Mus musculus Ndufa10 NADH dehydrogenase [ubiquinone] 1 alpha subcomplex subunit 10, mitochondrial (entries 1 to 263 of 526)

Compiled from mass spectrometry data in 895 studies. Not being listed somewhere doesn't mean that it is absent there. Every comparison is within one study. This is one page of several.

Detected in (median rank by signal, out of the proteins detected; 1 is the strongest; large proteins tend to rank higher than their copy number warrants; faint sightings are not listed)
- muscle-tendon junction: no. 88 of 3400 (1 study)
- kidney tubules: no. 140 of 6100 (2 studies, 96 to 180)
- right ventricle: no. 120 of 4800 (4 studies, 90 to 140)
- left ventricle: no. 130 of 4700 (6 studies, 86 to 200)
- heart left ventricle: no. 100 of 2500 (8 studies, middle half 98 to 180)
- heart: no. 120 of 3300 (40 studies, middle half 100 to 180)
- diaphragm: no. 170 of 6100 (1 study)
- circle of Willis: no. 140 of 4000 (1 study)
- left atrium: no. 160 of 5300 (2 studies, 94 to 220)
- right atrium: no. 170 of 5500 (2 studies, 110 to 230)
- cardiomyocytes: no. 94 of 1600 (4 studies, 42 to 130)
- gastric epithelial cells: no. 160 of 4400 (1 study)
- heart infarct border zone: no. 140 of 2900 (1 study)
- muscle: no. 160 of 3500 (3 studies, 120 to 260)
- colon epithelium (Mus musculus with Citrobacter rodentium): no. 220 of 6300 (1 study)
- brown adipose tissue: no. 170 of 3800 (12 studies, middle half 120 to 180)
- skeletal muscle fibers: no. 110 of 1500 (3 studies, 110 to 140)
- Purkinje cells: no. 150 of 2600 (1 study)
- skeletal muscle: no. 180 of 3200 (17 studies, middle half 170 to 230)
- hypothalamus: no. 220 of 5000 (8 studies, middle half 190 to 270)
- kidney: no. 240 of 4800 (28 studies, middle half 200 to 280)
- extensor digitorum longus muscle: no. 200 of 3400 (2 studies, 160 to 240)
- soleus muscle: no. 180 of 2700 (9 studies, middle half 140 to 240)
- large intestine: no. 320 of 7300 (1 study)
- tibialis anterior muscle: no. 180 of 1900 (4 studies, 130 to 230)
- gastrocnemius muscle: no. 210 of 2300 (8 studies, middle half 180 to 230)
- adipose tissue: no. 350 of 6500 (1 study)
- quadriceps muscle: no. 240 of 3100 (3 studies, 110 to 460)
- ventral tegmental area: no. 250 of 3200 (1 study)
- hippocampal CA pyramidal cell layer: no. 280 of 3800 (1 study)
- gonadal adipose tissue: no. 370 of 6400 (1 study)
- olfactory bulb: no. 280 of 3600 (3 studies, 150 to 690)
- stomach: no. 410 of 7700 (3 studies, 220 to 930)
- spinal cord stem cell cultures: no. 330 of 4900 (1 study)
- striatum: no. 330 of 4700 (11 studies, middle half 250 to 400)
- submandibular gland: no. 300 of 3900 (1 study)
- mixed forebrain culture: no. 280 of 3300 (1 study)
- prefrontal cortex: no. 380 of 5600 (4 studies, 210 to 420)
- triceps brachii muscle: no. 230 of 2000 (1 study)
- hepatocytes: no. 320 of 3600 (6 studies, 240 to 1100)
- motor cortex: no. 240 of 2100 (1 study)
- thalamus: no. 390 of 5200 (2 studies, 240 to 540)
- pancreatic islets: no. 410 of 5500 (7 studies, 200 to 660)
- frontal cortex: no. 370 of 4200 (3 studies, 360 to 420)
- kidney glomerulus: no. 530 of 8800 (1 study)
- forebrain excitatory neurons: no. 390 of 4700 (1 study)
- fetal liver HSPCs: no. 360 of 3800 (1 study)
- dorsal root ganglion: no. 520 of 7900 (3 studies, 500 to 800)
- brain: no. 390 of 4400 (45 studies, middle half 280 to 510)
- ventral mesencephalon: no. 230 of 1500 (1 study)
- cerebral cortex: no. 400 of 4400 (16 studies, middle half 260 to 690)
- glomeruli: no. 600 of 9700 (1 study)
- colon epithelial cells: no. 420 of 4700 (5 studies, 190 to 1900)
- hippocampus: no. 400 of 4100 (49 studies, middle half 280 to 470)
- corpus callosum: no. 450 of 5100 (2 studies, 290 to 620)
- intestinal epithelial cells: no. 540 of 7300 (1 study)
- medial forebrain bundle: no. 240 of 1500 (1 study)
- hippocampal neurons: no. 550 of 7300 (2 studies, 330 to 780)
- KP-1 cells: no. 390 of 3600 (1 study)
- dentate gyrus granule cell layer: no. 400 of 3700 (1 study)
- primary neurons: no. 630 of 9200 (1 study)
- sperm: no. 430 of 4200 (3 studies, 300 to 660)
- primary hepatocytes: no. 460 of 4900 (2 studies, 340 to 590)
- cortex: no. 390 of 3400 (4 studies, 310 to 860)
- spinal cord: no. 380 of 3300 (6 studies, 160 to 760)
- caudate putamen: no. 260 of 1500 (1 study)
- flexor digitorum brevis muscle: no. 280 of 1700 (1 study)
- nucleus accumbens: no. 290 of 1700 (4 studies, 230 to 2100)
- neural retina: no. 570 of 6200 (2 studies, 530 to 620)
- pancreas: no. 510 of 4800 (4 studies, 460 to 650)
- brain endothelial cells: no. 480 of 4300 (5 studies, 240 to 1300)
- cardiac outflow tract: no. 590 of 6200 (1 study)
- small intestine epithelium: no. 510 of 4200 (2 studies, 450 to 570)
- proximal colon: no. 610 of 5900 (1 study)
- cortical cultures: no. 520 of 4200 (1 study)
- small intestine: no. 630 of 6000 (2 studies, 490 to 780)
- hematopoietic stem cells: no. 590 of 5100 (2 studies, 570 to 610)
- thoracic aorta: no. 560 of 4400 (2 studies, 230 to 880)
- distal colon: no. 650 of 6000 (1 study)
- cerebellum: no. 500 of 3600 (11 studies, middle half 320 to 600)
- medial prefrontal cortex: no. 430 of 2400 (1 study)
- primary myoblasts: no. 620 of 5000 (2 studies, 530 to 710)
- liver: no. 590 of 4500 (95 studies, middle half 450 to 720)
- cone photoreceptors: no. 300 of 1100 (1 study)
- cortico-hippocampal neurons: no. 570 of 3800 (1 study)
- jejunum: no. 690 of 5400 (3 studies, 560 to 730)
- thymus: no. 830 of 7800 (3 studies, 590 to 1000)
- cortical cultures (Mus musculus with Human alphaherpesvirus 1): no. 600 of 4100 (1 study)
- cecum: no. 610 of 4200 (1 study)
- subcutaneous white adipose tissue: no. 740 of 6100 (3 studies, 430 to 850)
- tenocytes: no. 750 of 6200 (1 study)
- astrocytes: no. 790 of 6800 (2 studies, 320 to 1300)
- sublingual gland: no. 600 of 3900 (1 study)
- embryonic cerebral cortex: no. 760 of 6200 (2 studies, 750 to 760)
- back skin: no. 580 of 3600 (1 study)
- spleen T cells: no. 560 of 3300 (1 study)
- iKras PDAC cells: no. 690 of 5100 (1 study)
- kidney (Mus musculus with Mouse kidney parvovirus): no. 440 of 2100 (1 study)
- rectus femoris muscle: no. 500 of 2700 (1 study)
- spleen: no. 830 of 7000 (10 studies, middle half 780 to 1500)
- liver-recruited macrophages: no. 680 of 4600 (1 study)
- aortic root: no. 500 of 2400 (1 study)
- subcutaneous adipose tissue: no. 810 of 6200 (2 studies, 780 to 830)
- splenic red pulp macrophages: no. 820 of 6400 (1 study)
- MIN6 cells: no. 770 of 5600 (2 studies, 660 to 890)
- neuroblastoma tumor: no. 940 of 8200 (2 studies, 800 to 1100)
- colon: no. 610 of 3400 (11 studies, middle half 510 to 650)
- dentate gyrus: no. 650 of 3800 (2 studies, 77 to 1200)
- osteoclasts: no. 630 of 3400 (1 study)
- activated B cells: no. 950 of 7800 (2 studies, 850 to 1100)
- retina: no. 600 of 3000 (16 studies, middle half 500 to 690)
- marginal zone B cells: no. 770 of 4900 (1 study)
- splenic marginal zone B cells: no. 780 of 4900 (1 study)
- pancreatic epithelial cells: no. 820 of 5400 (1 study)
- podocytes: no. 820 of 5500 (2 studies, 730 to 920)
- gonadal white adipocytes: no. 980 of 7600 (1 study)
- epididymal white adipose tissue: no. 780 of 4800 (5 studies, 530 to 840)
- colon enterocytes: no. 440 of 1500 (1 study)
- cultured hippocampal neurons: no. 760 of 4400 (1 study)
- microglia: no. 860 of 5600 (10 studies, middle half 580 to 1100)
- mesangial cells: no. 680 of 3500 (1 study)
- hippocampal graft (Homo sapiens with Mus musculus): no. 1000 of 7600 (1 study)
- hematopoietic progenitor cells: no. 940 of 6600 (1 study)
- hippocampal slice culture: no. 490 of 1800 (1 study)
- embryonic heart ventricle: no. 260 of 500 (1 study)
- suprachiasmatic nucleus: no. 460 of 1500 (1 study)
- blood progenitor cells: no. 1100 of 8300 (1 study)
- lymph node fibroblastic reticular cells: no. 620 of 2800 (1 study)
- colon absorptive progenitor cells: no. 480 of 1600 (1 study)
- pelvis: no. 930 of 6100 (1 study)
- kidney cortex: no. 490 of 1700 (2 studies, 210 to 780)
- forebrain: no. 820 of 4700 (2 studies, 610 to 1000)
- cortical neurons: no. 870 of 5200 (8 studies, middle half 730 to 1100)
- inhibitory forebrain neurons: no. 740 of 3800 (1 study)
- visceral adipose tissue: no. 970 of 6300 (2 studies, 940 to 1000)
- KPK cells: no. 740 of 3700 (1 study)
- C2C12 myotubes: no. 740 of 3700 (4 studies, 340 to 1000)
- forepaw: no. 720 of 3500 (1 study)
- brainstem: no. 710 of 3300 (1 study)
- intestinal organoids: no. 840 of 4600 (3 studies, 800 to 920)
- cerebral microvessels: no. 600 of 2300 (1 study)
- lacrimal gland: no. 480 of 1500 (1 study)
- lymph node T cells: no. 1100 of 7000 (1 study)
- peritoneal macrophages: no. 1000 of 6800 (1 study)
- glomerulus: no. 830 of 4200 (5 studies, 210 to 1200)
- forearm bone: no. 1000 of 6400 (1 study)
- tendon: no. 780 of 3600 (1 study)
- Hoxb8-derived macrophages: no. 930 of 5100 (2 studies, 720 to 1100)
- neural stem cells: no. 780 of 3600 (4 studies, 320 to 950)
- cardiac endothelial cells: no. 610 of 2100 (1 study)
- colon crypt stem cells: no. 540 of 1600 (1 study)
- intestine: no. 1200 of 7600 (3 studies, 980 to 2200)
- Hoxb8 progenitor cells: no. 930 of 4800 (1 study)
- activated splenocytes: no. 960 of 5000 (1 study)
- bone marrow: no. 900 of 4400 (4 studies, 780 to 1400)
- preCFU-E bone marrow progenitors: no. 900 of 4400 (1 study)
- spleen B cells: no. 1000 of 5900 (2 studies, 930 to 1200)
- aorta: no. 810 of 3600 (5 studies, 620 to 1200)
- peritoneal exudate cells: no. 960 of 4700 (1 study)
- paw skin: no. 1200 of 6900 (2 studies, 980 to 1300)
- embryo head: no. 1200 of 7400 (1 study)
- muscle stem cells: no. 1100 of 5900 (2 studies, 540 to 1600)
- granulosa cells: no. 790 of 3200 (1 study)
- testis: no. 1000 of 5200 (9 studies, middle half 760 to 1100)
- spinal cord neural stem cells: no. 1000 of 5400 (1 study)
- AML cells: no. 1100 of 5600 (1 study)
- IMG microglial cells: no. 1300 of 7700 (2 studies, 1100 to 1500)
- glomerular endothelial cells: no. 920 of 4000 (1 study)
- Y1 cells: no. 840 of 3400 (1 study)
- ovary: no. 1200 of 6900 (2 studies)
- muscle satellite cells: no. 750 of 2700 (1 study)
- peritoneal mast cells: no. 1000 of 4700 (1 study)
- pulmonary artery smooth muscle cells: no. 690 of 2200 (1 study)
- J774A.1 cells: no. 1100 of 5900 (1 study)
- type II pneumocytes: no. 600 of 1600 (1 study)
- alveolar type 2 cells: no. 920 of 3700 (1 study)
- macrophages: no. 1100 of 5500 (2 studies, 920 to 1300)
- lung: no. 1100 of 5400 (20 studies, middle half 850 to 1300)
- femur: no. 1200 of 6200 (1 study)
- sciatic nerve: no. 1200 of 6400 (5 studies, 580 to 1600)
- head: no. 1200 of 5800 (1 study)
- intestinal smooth muscle: no. 480 of 960 (1 study)
- C2C12 cells: no. 1200 of 6100 (2 studies, 830 to 1600)
- heart endothelial cells: no. 450 of 820 (1 study)
- γδT17 cells: no. 1200 of 6100 (1 study)
- leukemia stem cells: no. 1200 of 6100 (2 studies, 690 to 1800)
- oocytes and preimplantation embryos: no. 800 of 2600 (1 study)
- cortical thymic epithelial cells: no. 860 of 2900 (1 study)
- fibroblasts: no. 1300 of 6400 (2 studies, 1000 to 1500)
- B cells: no. 1300 of 6000 (3 studies, 1200 to 1400)
- CD4+ T cells: no. 1300 of 6600 (8 studies, middle half 920 to 1600)
- Paneth cells: no. 1100 of 4600 (1 study)
- GT1-7 cells: no. 1000 of 3700 (1 study)
- calvaria: no. 1100 of 4600 (1 study)
- cortical astrocytes: no. 1000 of 3900 (2 studies, 600 to 1400)
- somites: no. 1400 of 7500 (1 study)
- bone marrow-derived dendritic cells (Mus musculus with Murine coronavirus): no. 840 of 2600 (1 study)
- RAW264.7 cells: no. 1200 of 5100 (4 studies, 1100 to 1200)
- pluripotent stem cells: no. 1400 of 7000 (1 study)
- Neuro-2a cells: no. 1400 of 6900 (3 studies, 900 to 2100)
- bone marrow pro/pre-B cells: no. 1100 of 4200 (1 study)
- immortalized macrophages: no. 980 of 3400 (2 studies, 880 to 1100)
- retinal progenitor cells: no. 1200 of 4700 (1 study)
- trachea: no. 600 of 1300 (1 study)
- T cells: no. 1300 of 6100 (3 studies, 1300 to 1900)
- prostate: no. 950 of 3100 (2 studies, 900 to 1000)
- cortical neurons (Mus musculus with West Nile virus): no. 1200 of 4800 (1 study)
- spermatogonia: no. 1300 of 5900 (2 studies, 1100 to 1500)
- reticulocytes: no. 770 of 2000 (1 study)
- anterior presomitic mesoderm: no. 1500 of 7500 (1 study)
- Paneth cells (Mus musculus with Salmonella enterica): no. 1200 of 4600 (1 study)
- natural killer cells: no. 1200 of 4600 (2 studies, 790 to 1600)
- B16 cells: no. 1300 of 5600 (1 study)
- round spermatids: no. 1400 of 6100 (2 studies, 1100 to 1600)
- intestinal villus: no. 570 of 1000 (1 study)
- blood basophils: no. 1100 of 3700 (1 study)
- gastruloids: no. 1300 of 5000 (1 study)
- bone marrow inflammatory monocytes: no. 1500 of 6700 (1 study)
- LM3 cells: no. 1400 of 5800 (1 study)
- N9 microglia: no. 1400 of 6300 (1 study)
- CD8+ T cells: no. 1500 of 6500 (15 studies, middle half 1300 to 1700)
- cortical GFP-negative cells: no. 1100 of 3900 (2 studies, 940 to 1300)
- neocortex: no. 1300 of 5100 (1 study)
- spermatocytes: no. 1600 of 7000 (1 study)
- preMegE bone marrow progenitors: no. 1200 of 4200 (1 study)
- colon secretory progenitor cells: no. 630 of 1100 (1 study)
- oocytes: no. 1100 of 3600 (4 studies, 910 to 1400)
- aortic arch: no. 830 of 1900 (2 studies, 490 to 1200)
- NCU10K cells: no. 1100 of 3600 (1 study)
- embryo: no. 1400 of 5400 (2 studies)
- bone marrow-derived macrophages: no. 1400 of 5100 (11 studies, middle half 1300 to 1400)
- MII oocytes: no. 1400 of 5200 (3 studies, 860 to 1800)
- spinal cord macrophages: no. 1800 of 8400 (1 study)
- ileum (Mus musculus with Schistosoma mansoni): no. 640 of 1100 (1 study)
- skin fibroblasts: no. 1400 of 5400 (1 study)
- B16-F10 cells: no. 1700 of 7400 (1 study)
- pericytes: no. 1400 of 5000 (1 study)
- bone marrow-derived dendritic cells: no. 1100 of 2900 (2 studies, 700 to 1400)
- splenic CD4+ T cells: no. 810 of 1700 (1 study)
- embryonic fibroblasts: no. 1500 of 5500 (25 studies, middle half 1100 to 2000)
- alveolar macrophages: no. 1300 of 4000 (1 study)
- superior mesenteric artery: no. 980 of 2400 (1 study)
- naive CD4+ T cells: no. 1200 of 3500 (4 studies, 560 to 1600)
- T-cell blasts: no. 1300 of 4100 (1 study)
- MutuDC cells: no. 1600 of 6400 (1 study)
- naive CD8+ T cells: no. 1400 of 4700 (2 studies)
- middle cerebral artery: no. 660 of 1100 (1 study)
- LSK hematopoietic stem and progenitor cells: no. 790 of 1500 (1 study)
- cultured microglia: no. 1700 of 7000 (1 study)
- Th17 cells: no. 1400 of 4600 (2 studies, 1200 to 1600)
- late 2-cell embryo: no. 1500 of 5200 (2 studies, 1300 to 1700)
- cochlea: no. 740 of 1300 (1 study)
- posterior presomitic mesoderm: no. 1800 of 7400 (1 study)
- CGR8 cells: no. 1600 of 6000 (1 study)
- cytotoxic T cells: no. 1700 of 6600 (5 studies, 920 to 2300)
- kidney medullary cells: no. 1400 of 4200 (1 study)
- lineage-negative bone marrow cells: no. 1300 of 4000 (1 study)
- Hoxb8-derived neutrophils: no. 1300 of 3900 (1 study)
- intestinal crypts: no. 1300 of 3800 (2 studies, 1200 to 1400)
- 8-cell embryo: no. 1300 of 3900 (2 studies, 1100 to 1600)
- cecal contents (microbial community with Mus musculus): no. 910 of 1800 (1 study)
- 2-cell embryo: no. 1000 of 2200 (1 study)
- late 1-cell embryo: no. 1600 of 5200 (2 studies, 1400 to 1700)